# Homo sapiens NAA16 (N-alpha-acetyltransferase 16, NatA auxiliary subunit) (entries 1 to 151 of 302)

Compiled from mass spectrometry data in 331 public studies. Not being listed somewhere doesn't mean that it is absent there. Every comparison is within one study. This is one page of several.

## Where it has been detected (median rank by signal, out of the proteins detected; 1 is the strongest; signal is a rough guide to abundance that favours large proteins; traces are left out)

* SEM cells; rank 570 of 8100 (1 study)
* ventricular zone; rank 420 of 2600 (1 study)
* tumor interstitial fluid; rank 390 of 2200 (1 study)
* cortical plate; rank 440 of 2600 (1 study)
* Mast97 cells; rank 900 of 8700 (1 study)
* KCNR cells; rank 950 of 8700 (1 study)
* HFFF2 cells (Homo sapiens with Human betaherpesvirus 5); rank 850 of 6800 (1 study)
* HFFF2 cells; rank 900 of 6700 (1 study)
* MAST109 cells; rank 1100 of 8700 (1 study)
* cardiac organoids; rank 980 of 6600 (1 study)
* C-33 A cells; rank 590 of 1400 (1 study)
* VCaP cells; rank 1500 of 7100 (1 study)
* Flp-In T-REx 293 cells; rank 1600 of 8300 (1 study)
* mesangial cells; rank 1700 of 6800 (1 study)
* embryoid bodies; rank 2000 of 9500 (1 study)
* SaOS-2 cells; rank 1700 of 5400 (2 studies, 1400 to 1900)
* OCI-Ly1 cells; rank 2000 of 7900 (1 study)
* prostate cancer organoids; rank 2000 of 7100 (1 study)
* Ishikawa cells; rank 1800 of 5400 (2 studies, 1500 to 2200)
* SW1463 cells; rank 2300 of 8600 (1 study)
* EBC-1 cells; rank 2200 of 7100 (1 study)
* BJ-5ta cells; rank 2100 of 6400 (1 study)
* NCI-H929 cells; rank 2500 of 8500 (1 study)
* HEK293 Flp-In cells; rank 2500 of 8400 (1 study)
* NALM-6 cells; rank 2600 of 8100 (1 study)
* JJN-3 cells; rank 2700 of 8400 (1 study)
* KM12L4a cells; rank 2200 of 5600 (1 study)
* KM12 cells; rank 2000 of 4300 (1 study)
* exocrine pancreas; rank 2300 of 5800 (2 studies, 2300 to 2400)
* DLD-1 cells; rank 2900 of 8900 (3 studies, 1500 to 5700)
* KBM-7 cells; rank 2700 of 7500 (1 study)
* colorectal cancer organoids; rank 2500 of 6200 (1 study)
* placenta barrier model; rank 2700 of 7000 (1 study)
* blood platelets; rank 2100 of 4100 (1 study)
* A549-ACE2 cells (Homo sapiens with Severe acute respiratory syndrome coronavirus 2); rank 2600 of 6300 (1 study)
* heart left ventricle; rank 2500 of 5500 (1 study)
* cervical squamous cell carcinoma cells; rank 2700 of 6300 (1 study)
* T-REx-293 cells; rank 2900 of 7100 (2 studies, 2500 to 3200)
* GAMG cells; rank 2800 of 6600 (1 study)
* kidney tubular epithelial cells; rank 3300 of 9200 (1 study)
* A549-ACE2 cells; rank 2800 of 6300 (1 study)
* lung microvascular endothelial cells; rank 2400 of 4600 (1 study)
* TEX cells; rank 2900 of 6800 (1 study)
* cancer cell lines; rank 3000 of 7300 (1 study)
* liver; rank 2500 of 4700 (3 studies, 1800 to 4200)
* blood neutrophils; rank 2500 of 5000 (1 study)
* MRC-5 cells (Homo sapiens with Simian adenovirus Y25 with Severe acute respiratory syndrome coronavirus 2); rank 2800 of 5900 (1 study)
* monocyte-derived macrophages; rank 2900 of 6300 (2 studies, 1800 to 3900)
* HCT-15 cells; rank 2700 of 5400 (1 study)
* ovarian clear cell carcinoma cells; rank 2900 of 6100 (1 study)
* MRC-5 cells; rank 2900 of 5900 (1 study)
* naive T cells; rank 2800 of 5400 (1 study)
* LM2 cells; rank 3200 of 7400 (1 study)
* AML cells; rank 3000 of 6200 (2 studies, 1900 to 4000)
* giant cell tumor of bone cells; rank 3200 of 7000 (1 study)
* RC-K8 cells; rank 3400 of 7800 (1 study)
* iPSC-derived microglia; rank 3100 of 6700 (2 studies, 2200 to 4100)
* Flp-In 293 cells; rank 3400 of 7700 (1 study)
* Ewing sarcoma xenograft tumors (Homo sapiens with Mus musculus); rank 2900 of 5600 (1 study)
* BT-20 cells; rank 3500 of 8100 (1 study)
* iPSC-derived neuronal cells; rank 3400 of 7600 (1 study)
* PEO1 cells; rank 3100 of 6300 (1 study)
* LGG275 astrocytoma cells; rank 2900 of 5300 (1 study)
* fibroblasts; rank 3300 of 7000 (2 studies, 2800 to 3800)
* stem cell-derived cerebral organoids; rank 2900 of 5600 (1 study)
* peripheral blood mononuclear cells; rank 3100 of 6300 (3 studies, 2900 to 4600)
* SNU-423 cells; rank 3200 of 6600 (1 study)
* mobilized peripheral blood CD34+ cells; rank 3600 of 8300 (1 study)
* leukemic stem/progenitor cells; rank 3500 of 7800 (1 study)
* pancreatic islets; rank 3100 of 5800 (2 studies, 2000 to 4100)
* ARPE-19 cells; rank 3300 of 6600 (2 studies, 3200 to 3300)
* LPS141 cells; rank 3300 of 6600 (1 study)
* embryonic stem cells; rank 3400 of 7200 (5 studies, 3000 to 4200)
* lung tumor; rank 3300 of 6600 (2 studies, 2500 to 4100)
* bone marrow mesenchymal stem cells; rank 3400 of 7100 (1 study)
* cholangiocytes; rank 3600 of 7500 (1 study)
* hTERT RPE-1 cells; rank 3700 of 7800 (2 studies, 3000 to 4300)
* testis; rank 3100 of 5700 (1 study)
* HEK293 cells; rank 3500 of 7100 (24 studies, middle half 2700 to 4300)
* HT-29 cells; rank 3600 of 7500 (5 studies, 2000 to 5200)
* iPSC-derived neural cells; rank 3800 of 8300 (1 study)
* KM12SM cells; rank 3400 of 6700 (1 study)
* Ramos cells; rank 3400 of 6600 (3 studies, 2400 to 4100)
* MEG-01 cells; rank 3700 of 7400 (1 study)
* DAOY cells; rank 3600 of 7000 (1 study)
* A549 cells (Homo sapiens with Simian adenovirus Y25 with Severe acute respiratory syndrome coronavirus 2); rank 3400 of 6400 (1 study)
* SUM159PT cells; rank 3500 of 6800 (2 studies, 3400 to 3700)
* H1299 cells; rank 3700 of 7500 (2 studies, 2700 to 4700)
* RKO cells; rank 3600 of 7100 (4 studies, 2800 to 5000)
* osteosarcoma cells; rank 3600 of 7100 (1 study)
* A673 cells; rank 3400 of 6300 (1 study)
* osteoblasts; rank 3600 of 7100 (1 study)
* lymphoma cell lines; rank 4100 of 9100 (1 study)
* COR-L24 cells; rank 4000 of 8500 (1 study)
* naive pluripotent stem cells; rank 2800 of 4300 (1 study)
* fibroblasts (Homo sapiens with Human betaherpesvirus 5); rank 3600 of 6900 (1 study)
* MDA-MB-468 cells; rank 4000 of 8800 (2 studies, 2700 to 5300)
* exocrine pancreas parenchyma; rank 3300 of 5900 (1 study)
* LS180 cells; rank 4500 of 11000 (1 study)
* A375 cells; rank 3600 of 7000 (6 studies, 2500 to 5400)
* 22Rv1 cells; rank 3600 of 6700 (3 studies, 2400 to 3800)
* K562 cells; rank 3700 of 7100 (4 studies, 3300 to 5800)
* lentoid bodies; rank 4100 of 8700 (1 study)
* A549-hACE2 cells; rank 3600 of 6700 (1 study)
* HaCaT cells (Homo sapiens with Human alphaherpesvirus 1); rank 3400 of 5800 (1 study)
* Merkel cell carcinoma xenograft tumor (Homo sapiens with Mus musculus); rank 4600 of 11000 (1 study)
* A549 cells (Homo sapiens with Influenza A virus); rank 4100 of 8800 (2 studies, 3900 to 4400)
* A549-hACE2 cells (Homo sapiens with Severe acute respiratory syndrome coronavirus 2); rank 3600 of 6700 (1 study)
* HCT116 cells; rank 3800 of 7200 (11 studies, middle half 3200 to 3900)
* MIA PaCa-2 cells; rank 4000 of 7800 (2 studies, 3400 to 4600)
* induced pluripotent stem cells; rank 4000 of 7900 (10 studies, middle half 3700 to 4300)
* dermal microvascular endothelial cells; rank 3600 of 6500 (1 study)
* colon cancer cells; rank 3500 of 6100 (1 study)
* HFFF-TERT fibroblasts (Homo sapiens with Human betaherpesvirus 5); rank 3800 of 7000 (2 studies, 3600 to 4000)
* MCF10A cells; rank 3800 of 7200 (3 studies, 1400 to 4900)
* 1321N1 cells; rank 4700 of 11000 (1 study)
* fibroblasts (Homo sapiens with Murine respirovirus); rank 3900 of 7300 (1 study)
* AGS cells; rank 3700 of 6500 (2 studies, 2100 to 5200)
* SK-MEL-28 cells; rank 4700 of 11000 (1 study)
* pancreas; rank 3600 of 6200 (3 studies, 1200 to 3900)
* MDA-MB-231 cells; rank 3700 of 6400 (11 studies, middle half 3000 to 4000)
* BE(2)-C cells; rank 3900 of 7400 (1 study)
* prostate cancer cells; rank 4500 of 9600 (1 study)
* brain microvascular endothelial cells; rank 3600 of 6300 (2 studies, 2700 to 4600)
* KM12C cells; rank 3800 of 6800 (1 study)
* GSC456 glioblastoma stem cells; rank 3800 of 7000 (1 study)
* TIG-3 cells; rank 3800 of 6700 (1 study)
* LNCaP cells; rank 3700 of 6400 (2 studies, 3300 to 4000)
* Panc-1 cells; rank 3800 of 7000 (2 studies, 2300 to 5400)
* MFM223 and MDA-MB-231 cells; rank 3800 of 6900 (1 study)
* MOLT-4 cells; rank 3500 of 5600 (2 studies, 3400 to 3500)
* NCI-H1568 cells; rank 3900 of 7200 (1 study)
* fibroblasts (Homo sapiens with human cytomegalovirus); rank 3800 of 6600 (1 study)
* A375R cells; rank 3500 of 5600 (1 study)
* memory T cells; rank 3500 of 5500 (1 study)
* MEL202 R625G-DEG cells; rank 4200 of 7900 (1 study)
* HEK293T cells; rank 3900 of 7100 (15 studies, middle half 3300 to 4700)
* HFFF-TERT fibroblasts (Homo sapiens with human cytomegalovirus); rank 3600 of 5800 (1 study)
* U937 cells; rank 3900 of 6800 (2 studies, 3700 to 4100)
* T cells; rank 3400 of 5100 (1 study)
* MCF-7 cells; rank 4000 of 7000 (10 studies, middle half 3200 to 4700)
* GP2d cells; rank 3900 of 6700 (1 study)
* pericytes; rank 3800 of 6500 (1 study)
* EA.hy926 cells; rank 4200 of 7900 (2 studies, 4100 to 4300)
* colorectal adenoma; rank 3800 of 6300 (2 studies, 2900 to 4700)
* mesenchymal stem cells; rank 4000 of 7200 (2 studies, 3400 to 4700)
* SH-SY5Y cells; rank 4400 of 8400 (9 studies, middle half 3400 to 4800)
* A549 cells; rank 4200 of 7500 (14 studies, middle half 3400 to 4900)
* bladder cancer cell lines; rank 3400 of 4900 (1 study)
* aortic endothelial cells; rank 4500 of 8600 (1 study)
* SW480 cells; rank 4400 of 8200 (4 studies, 2800 to 4800)